G1-specific transcriptional repressor WHI5 (WHI5), Saccharomyces cerevisiae

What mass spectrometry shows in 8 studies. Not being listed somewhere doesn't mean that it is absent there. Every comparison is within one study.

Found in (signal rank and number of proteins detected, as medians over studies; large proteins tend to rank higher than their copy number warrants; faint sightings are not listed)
- cultured cells [rank 2400 of 3800 (4 studies, 1600 to 2700)]

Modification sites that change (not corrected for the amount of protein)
- S154 phosphorylation (Q12416): nocodazole mitotic arrest (90 min) vs early S-phase (30 min) after release from G1, in W303 Saccharomyces cerevisiae cells synchronized in G1 with alpha factor and released: 1.3x higher (n=3)
- S154 phosphorylation (Q12416): 8 days of starvation vs exponential growth, both untreated, in Saccharomyces cerevisiae cells grown in SD medium: 7.5x lower (n=3)
- S154 phosphorylation (Q12416): heat shock vs exponential growth, both untreated, in Saccharomyces cerevisiae cells grown in SD medium: 1.9x lower (n=3)
- S154 phosphorylation (Q12416): starvation vs exponential growth, in Saccharomyces cerevisiae BY4741 cells: 14x lower (n=2)
- S156 phosphorylation (Q12416): 8 days of starvation vs exponential growth, both untreated, in Saccharomyces cerevisiae cells grown in SD medium: 7.7x lower (n=3)
- S156 phosphorylation (Q12416): heat shock vs exponential growth, both untreated, in Saccharomyces cerevisiae cells grown in SD medium: 1.8x lower (n=3)
- S156 phosphorylation (Q12416): nitrogen starvation vs exponential growth, wild type, in Saccharomyces cerevisiae wild-type cells grown in synthetic dextrose complete medium: 1.9x lower (n=6)
- S156 phosphorylation (Q12416): starvation vs exponential growth, in Saccharomyces cerevisiae BY4741 cells: 26x lower (n=2)
- S161 phosphorylation (Q12416): starvation vs exponential growth, in Saccharomyces cerevisiae BY4741 cells: 5.1x lower (n=2)
- S169 phosphorylation (Q12416): rapamycin for 1 h vs untreated, in npr1 deletion cells, in Saccharomyces cerevisiae cells grown in synthetic dextrose complete medium: 1.5x lower (n=3)
- S288 phosphorylation (Q12416): rapamycin for 1 h vs untreated, in npr1 deletion cells, in Saccharomyces cerevisiae cells grown in synthetic dextrose complete medium: 1.7x lower (n=3)
- S288 phosphorylation (Q12416): starvation vs exponential growth, in Saccharomyces cerevisiae BY4741 cells: 2.8x lower (n=2)
- S59 phosphorylation (Q12416): nitrogen starvation vs exponential growth, wild type, in Saccharomyces cerevisiae wild-type cells grown in synthetic dextrose complete medium: 1.6x higher (n=6)
- S78 phosphorylation (Q12416): starvation vs exponential growth, in Saccharomyces cerevisiae BY4741 cells: 6.5x lower (n=2)
- S81 phosphorylation (Q12416): starvation vs exponential growth, in Saccharomyces cerevisiae BY4741 cells: 5.4x lower (n=2)
- S88 phosphorylation (Q12416): starvation vs exponential growth, in Saccharomyces cerevisiae BY4741 cells: quantified only in Exponential (n=2)
- T164 phosphorylation (Q12416): nitrogen starvation vs exponential growth, wild type, in Saccharomyces cerevisiae wild-type cells grown in synthetic dextrose complete medium: 3.2x lower (n=6)
- T215 phosphorylation (Q12416): rim15 deletion vs wild type, both treated with rapamycin for 1 h, in Saccharomyces cerevisiae cells grown in synthetic dextrose complete medium: 3.1x lower (n=3)
- T215 phosphorylation (Q12416): nitrogen starvation vs exponential growth, wild type, in Saccharomyces cerevisiae wild-type cells grown in synthetic dextrose complete medium: 2x lower (n=6)
- T284 phosphorylation (Q12416): starvation vs exponential growth, in Saccharomyces cerevisiae BY4741 cells: 9x lower (n=2)